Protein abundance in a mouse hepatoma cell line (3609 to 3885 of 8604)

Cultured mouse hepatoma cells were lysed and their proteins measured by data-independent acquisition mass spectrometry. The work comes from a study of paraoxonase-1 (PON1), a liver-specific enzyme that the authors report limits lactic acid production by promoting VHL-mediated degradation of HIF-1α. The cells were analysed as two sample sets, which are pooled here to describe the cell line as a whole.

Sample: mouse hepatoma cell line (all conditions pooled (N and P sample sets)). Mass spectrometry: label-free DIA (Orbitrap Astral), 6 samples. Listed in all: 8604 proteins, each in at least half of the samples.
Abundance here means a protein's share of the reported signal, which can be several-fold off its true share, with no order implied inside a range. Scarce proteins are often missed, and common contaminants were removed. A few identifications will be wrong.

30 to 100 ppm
* 2310009B15Rik, RIKEN cDNA 2310009B15 gene
* 4931406C07Rik, RIKEN cDNA 4931406C07 gene
* Abhd4, (Lyso)-N-acylphosphatidylethanolamine lipase
* Acad10, Acyl-CoA dehydrogenase family member 10
* Actr10, Actin-related protein 10
* Actr1a, Alpha-centractin
* Adar, Double-stranded RNA-specific adenosine deaminase
* Adgrf5, Adhesion G protein-coupled receptor F5
* Aida, Axin interactor, dorsalization-associated protein
* Akr1c19, Aldo-keto reductase family 1, member C19
* Aldh3a1, Aldehyde dehydrogenase, dimeric NADP-preferring
* Ankhd1, Ankyrin repeat and KH domain containing 1
* Arhgap18, Rho GTPase-activating protein 18
* Arrb1, Beta-arrestin-1
* Atad2, ATPase family AAA domain-containing protein 2
* Atl2, Atlastin-2
* B3gnt3, N-acetyllactosaminide beta-1,3-N-acetylglucosaminyltransferase 3
* B4galt5, Beta-1,4-galactosyltransferase 5
* Bloc1s1, Biogenesis of lysosome-related organelles complex 1 subunit 1
* Borcs5, BLOC-1-related complex subunit 5
* Ccdc93, Coiled-coil domain-containing protein 93
* Cdca8, Borealin
* Cep170b, Centrosomal protein of 170 kDa protein B
* Chchd7, Coiled-coil-helix-coiled-coil-helix domain-containing protein 7
* Chd8, Chromodomain-helicase-DNA-binding protein 8
* Chordc1, Cysteine and histidine-rich domain-containing protein 1
* Clcc1, Chloride channel CLIC-like protein 1
* Clta, Clathrin light chain A
* Cnot7, CCR4-NOT transcription complex subunit 7
* Cnot9, CCR4-NOT transcription complex subunit 9
* Col14a1, Collagen alpha-1(XIV) chain
* Commd4, COMM domain-containing protein 4
* Commd7, COMM domain-containing protein 7
* Dbn1, Drebrin
* Dhx38, RNA helicase
* Dmac2, Distal membrane-arm assembly complex protein 2
* Ebag9, Receptor-binding cancer antigen expressed on SiSo cells
* Eif4g3, Eukaryotic translation initiation factor 4 gamma 3
* Epb41l4b, Band 4.1-like protein 4B
* Epn3, Epsin-3
* Exoc8, Exocyst complex component 8
* Faf1, FAS-associated factor 1
* Fam185a, Protein FAM185A
* Fam91a1, Protein FAM91A1
* Fbxl20, F-box/LRR-repeat protein 20
* Fbxo28, F-box only protein 28
* Fhod1, FH1/FH2 domain-containing protein 1
* Galnt1, Polypeptide N-acetylgalactosaminyltransferase 1
* Gga1, ADP-ribosylation factor-binding protein GGA1
* Git2, ARF GTPase-activating protein GIT2
* Gla, Alpha-galactosidase A
* Glrx2, Glutaredoxin-2, mitochondrial
* Gpr107, Protein GPR107
* Grpel2, GrpE protein homolog 2, mitochondrial
* Gtf2e1, General transcription factor IIE subunit 1
* Hcfc2, Host cell factor 2
* Hip1r, Huntingtin-interacting protein 1-related protein
* Hscb, Iron-sulfur cluster co-chaperone protein HscB
* Iba57, Iron-sulfur cluster assembly factor IBA57, mitochondrial
* Idi1, Isopentenyl-diphosphate Delta-isomerase 1
* Ifi35, Interferon-induced 35 kDa protein homolog
* Ilkap, Integrin-linked kinase-associated serine/threonine phosphatase 2C
* Incenp, Inner centromere protein
* Ints12, Integrator complex subunit 12
* Lias, Lipoyl synthase, mitochondrial
* Lrrc40, Leucine-rich repeat-containing protein 40
* Lrrc57, Leucine-rich repeat-containing protein 57
* Lrrc8a, Volume-regulated anion channel subunit LRRC8A
* Ltn1, E3 ubiquitin-protein ligase listerin
* Lypla2, Acyl-protein thioesterase 2
* Lzts2, Leucine zipper putative tumor suppressor 2
* Mcm3ap, Germinal-center associated nuclear protein
* Med13, Mediator of RNA polymerase II transcription subunit 13
* Mgat2, Alpha-1,6-mannosyl-glycoprotein 2-beta-N-acetylglucosaminyltransferase
* Mgmt, Methylated-DNA--protein-cysteine methyltransferase
* Micu2, Calcium uptake protein 2, mitochondrial
* Mpc2, Mitochondrial pyruvate carrier 2
* Mrpl2, Large ribosomal subunit protein uL2m
* Mrps18b, Small ribosomal subunit protein mS40
* Mrps18c, Small ribosomal subunit protein bS18m
* Mxra8, Matrix remodeling-associated protein 8
* Nab2, NGFI-A-binding protein 2
* Ncoa3, Nuclear receptor coactivator 3
* Necap2, Adaptin ear-binding coat-associated protein 2
* Nelfe, Negative elongation factor E
* Nfat5, Nuclear factor of activated T-cells 5
* Nmi, N-myc-interactor
* Nubp2, Cytosolic Fe-S cluster assembly factor NUBP2
* Nubpl, Iron-sulfur cluster transfer protein NUBPL
* Paxbp1, PAX3- and PAX7-binding protein 1
* Pcgf2, Polycomb group RING finger protein 2
* Pdf, Peptide deformylase, mitochondrial
* Pdk1, [Pyruvate dehydrogenase (acetyl-transferring)] kinase isozyme 1, mitochondrial
* Pdss2, All trans-polyprenyl-diphosphate synthase PDSS2
* Phactr4, Phosphatase and actin regulator 4
* Pisd, Phosphatidylserine decarboxylase proenzyme, mitochondrial
* Pkd2, Polycystin-2
* Plaa, Phospholipase A-2-activating protein
* Pold3, DNA polymerase delta subunit 3
* Pomp, Proteasome maturation protein
* Prim2, DNA primase large subunit
* Psmd10, 26S proteasome non-ATPase regulatory subunit 10
* Psmg3, Proteasome assembly chaperone 3
* Ptpn9, Tyrosine-protein phosphatase non-receptor type 9
* Pus7, Pseudouridylate synthase 7 homolog
* Rab17, Ras-related protein Rab-17
* Rhod, Rho-related GTP-binding protein RhoD
* Rhox5, Homeobox protein Rhox5
* Rpl7l1, Large ribosomal subunit protein uL30-like 1
* Rps29, Small ribosomal subunit protein uS14
* Rrp7a, Ribosomal RNA-processing protein 7 homolog A
* Rsrc2, Arginine/serine-rich coiled-coil protein 2
* Rusf1, RUS family member 1
* Sall1, Sal-like protein 1
* Sdhaf4, Succinate dehydrogenase assembly factor 4, mitochondrial
* Senp7, Sentrin-specific protease 7
* Serhl, Serine hydrolase-like protein
* Snf8, Vacuolar-sorting protein SNF8
* Snx30, Sorting nexin-30
* Spg21, Maspardin
* Spry1, Protein sprouty homolog 1
* Srrm1, Serine/arginine repetitive matrix protein 1
* Stambp, STAM-binding protein
* Stx16, Syntaxin-16
* Stx8, Syntaxin-8
* Suz12, Polycomb protein Suz12
* Syap1, Synapse-associated protein 1
* Taf15, TAF15 RNA polymerase II, TATA box binding protein (TBP)-associated factor
* Tars3, Threonine--tRNA ligase 2, cytoplasmic
* Tbl2, Transducin beta-like protein 2
* Tefm, Transcription elongation factor, mitochondrial
* Tex30, Testis-expressed protein 30
* Thoc3, THO complex subunit 3
* Thoc6, THO complex subunit 6 homolog
* Timm23, Mitochondrial import inner membrane translocase subunit Tim23
* Tle4, Transducin-like enhancer protein 4
* Tmem161b, Transmembrane protein 161B
* Tnfrsf19, Tumor necrosis factor receptor superfamily member 19
* Tram2, Translocating chain-associated membrane protein 2
* Trim21, E3 ubiquitin-protein ligase TRIM21
* Trip13, Pachytene checkpoint protein 2 homolog
* Trmu, Mitochondrial tRNA-specific 2-thiouridylase 1
* Tsc22d4, TSC22 domain family protein 4
* Tstd3, Thiosulfate sulfurtransferase/rhodanese-like domain-containing protein 3
* Ttyh3, Protein tweety homolog 3
* Tubgcp3, Gamma-tubulin complex component 3
* Ublcp1, Ubiquitin-like domain-containing CTD phosphatase 1
* Uckl1, Uridine-cytidine kinase-like 1
* Ufc1, Ubiquitin-fold modifier-conjugating enzyme 1
* Unc5b, Netrin receptor UNC5B
* Urah, 5-hydroxyisourate hydrolase
* Urod, Uroporphyrinogen decarboxylase
* Vps18, Vacuolar protein sorting-associated protein 18 homolog
* Vps36, Vacuolar protein-sorting-associated protein 36
* Wapl, Wings apart-like protein homolog
* Washc4, WASH complex subunit 4
* Wipf2, WAS/WASL-interacting protein family member 2
* Wtap, Pre-mRNA-splicing regulator WTAP
* Zc3h12c, Probable ribonuclease ZC3H12C
* Zc3h7a, Zinc finger CCCH type containing 7 A
* Zmat2, Zinc finger matrin-type protein 2

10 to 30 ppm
* Abcc1, Multidrug resistance-associated protein 1
* Acot8, Acyl-coenzyme A thioesterase 8
* Adi1, Acireductone dioxygenase
* Anapc5, Anaphase-promoting complex subunit 5
* Apip, Methylthioribulose-1-phosphate dehydratase
* Arl2bp, ADP-ribosylation factor-like protein 2-binding protein
* Asrgl1, Isoaspartyl peptidase/L-asparaginase
* Atf2, Cyclic AMP-dependent transcription factor ATF-2
* Atp6v1f, V-type proton ATPase subunit F
* Axl, Tyrosine-protein kinase receptor UFO
* Bud13, BUD13 homolog
* Carnmt1, Carnosine N-methyltransferase
* Cbll1, E3 ubiquitin-protein ligase Hakai
* Ccnl1, Cyclin-L1
* Ccnyl1, Cyclin-Y-like protein 1
* Ckap2, Cytoskeleton-associated protein 2
* Cog3, Conserved oligomeric Golgi complex subunit 3
* Cog4, Conserved oligomeric Golgi complex subunit 4
* Cops6, COP9 signalosome complex subunit 6
* Coq5, 2-methoxy-6-polyprenyl-1,4-benzoquinol methylase, mitochondrial
* Crebbp, Histone lysine acetyltransferase CREBBP
* Ctc1, CST complex subunit CTC1
* Cul5, Cullin-5
* Dcun1d1, DCN1-like protein 1
* Ddx28, Probable ATP-dependent RNA helicase DDX28
* Ddx31, ATP-dependent DNA helicase DDX31
* Ddx54, ATP-dependent RNA helicase DDX54
* Deptor, DEP domain-containing mTOR-interacting protein
* Dnajc25, DnaJ homolog subfamily C member 25
* Dppa4, Developmental pluripotency-associated protein 4
* Dus3l, tRNA-dihydrouridine(47) synthase [NAD(P)(+)]-like
* E2f4, Transcription factor E2F4
* Eif2b2, Translation initiation factor eIF2B subunit beta
* Eipr1, EARP and GARP complex-interacting protein 1
* Ell, RNA polymerase II elongation factor ELL
* Ercc6l, DNA excision repair protein ERCC-6-like
* Fcgrt, IgG receptor FcRn large subunit p51
* Fkbp8, Peptidyl-prolyl cis-trans isomerase FKBP8
* Fnbp1, Formin-binding protein 1
* Fndc3b, Fibronectin type III domain-containing protein 3B
* Gemin4, Gem-associated protein 4
* Gemin5, Gem-associated protein 5
* Gigyf1, GRB10-interacting GYF protein 1
* Golga3, Golgin subfamily A member 3
* Gstm5, Glutathione S-transferase Mu 5
* Gtf2h1, General transcription factor IIH subunit 1
* Hells, Lymphocyte-specific helicase
* Helz2, 3'-5' exoribonuclease HELZ2
* Hmbs, Porphobilinogen deaminase
* Itga7, Integrin alpha-7
* Kdm1b, Lysine-specific histone demethylase 1B
* Kdm3b, Lysine-specific demethylase 3B
* Kifbp, KIF-binding protein
* Map7, Ensconsin
* Mapk9, Mitogen-activated protein kinase 9
* Mboat7, Membrane-bound acylglycerophosphatidylinositol O-acyltransferase MBOAT7
* Med1, Mediator of RNA polymerase II transcription subunit 1
* Med10, Mediator of RNA polymerase II transcription subunit 10
* Med20, Mediator of RNA polymerase II transcription subunit 20
* Med29, Mediator of RNA polymerase II transcription subunit 29
* Mepce, 7SK snRNA methylphosphate capping enzyme
* Mlf2, Myeloid leukemia factor 2
* Mphosph6, M-phase phosphoprotein 6
* Mrpl16, Large ribosomal subunit protein uL16m
* Mtco1, Cytochrome c oxidase subunit 1
* Naa16, N-alpha-acetyltransferase 16, NatA auxiliary subunit
* Ncoa2, Nuclear receptor coactivator 2
* Nop9, Nucleolar protein 9
* Ntmt1, N-terminal Xaa-Pro-Lys N-methyltransferase 1
* Pbk, Lymphokine-activated killer T-cell-originated protein kinase
* Pdcl, Phosducin-like protein
* Phc3, Polyhomeotic-like protein 3
* Phf20l1, PHD finger protein 20-like protein 1
* Pi4ka, Phosphatidylinositol 4-kinase alpha
* Plekha5, Pleckstrin homology domain containing, family A member 5
* Plpp1, Phospholipid phosphatase 1
* Polg, DNA polymerase subunit gamma-1
* Polr3a, DNA-directed RNA polymerase subunit
* Ppp1r13b, Apoptosis-stimulating of p53 protein 1
* Ptpn4, Tyrosine-protein phosphatase non-receptor type 4
* Rad18, E3 ubiquitin-protein ligase RAD18
* Rbbp9, Serine hydrolase RBBP9
* Reep3, Receptor expression-enhancing protein 3
* Rhbdl2, Rhomboid-related protein 2
* Rictor, Rapamycin-insensitive companion of mTOR
* Samd4b, Protein Smaug homolog 2
* Scyl2, SCY1-like protein 2
* Setd2, Histone-lysine N-methyltransferase SETD2
* Slc15a4, Solute carrier family 15 member 4
* Slc39a6, Zinc transporter ZIP6
* Slc7a5, Large neutral amino acids transporter small subunit 1
* Slc7a6os, Probable RNA polymerase II nuclear localization protein SLC7A6OS
* Slc9a1, Sodium/hydrogen exchanger 1
* Sorbs1, Sorbin and SH3 domain-containing protein 1
* Spout1, 28S rRNA (uridine-N(3))-methyltransferase
* Srpk1, SRSF protein kinase 1
* Ssbp4, Single stranded DNA binding protein 4
* Stat3, Signal transducer and activator of transcription 3
* Stk10, Serine/threonine-protein kinase 10
* Taf1, Transcription initiation factor TFIID subunit 1
* Tmem120a, Transmembrane protein 120A
* Tmem68, DGAT1/2-independent enzyme synthesizing storage lipids
* Tmf1, TATA element modulatory factor
* Trim25, E3 ubiquitin/ISG15 ligase TRIM25
* Ube2g1, Ubiquitin-conjugating enzyme E2 G1
* Ubl3, Ubiquitin-like protein 3
* Ubr1, E3 ubiquitin-protein ligase UBR1
* Uimc1, BRCA1-A complex subunit RAP80
* Vma12, Vacuolar ATPase assembly protein VMA12
* Vma22, Vacuolar ATPase assembly protein VMA22
* Vps28, Vacuolar protein sorting-associated protein 28 homolog
* Vrk2, Serine/threonine-protein kinase VRK2
* Wbp2, WW domain-binding protein 2
* Wdr82, WD repeat-containing protein 82
* Znf219, Zinc finger protein 219
* Zyx, Zyxin